**Rattus norvegicus RGD1305350 (Similar to RIKEN cDNA 2510039O18) [D3ZLT7]**

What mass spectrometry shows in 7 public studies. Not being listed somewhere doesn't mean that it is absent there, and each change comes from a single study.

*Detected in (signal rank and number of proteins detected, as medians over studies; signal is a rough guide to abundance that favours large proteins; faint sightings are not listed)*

- R28 cells — #1200 of 4200 (1 study)
- spermatids — #2100 of 4200 (1 study)
- spermatocytes — #2300 of 4300 (1 study)
- liver — #2400 of 3900 (2 studies, 1700 to 3000)
- Sertoli cells — #2900 of 4400 (1 study)
- neurointermediate lobe of pituitary — #4400 of 7800 (1 study)
- cardiomyocytes — #3800 of 5500 (1 study)

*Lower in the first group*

- 7-day myotubes vs undifferentiated myoblasts — membrane-enriched fraction of rat L6 myoblast cell line differentiated into myotubes — 1.9-fold (n=3)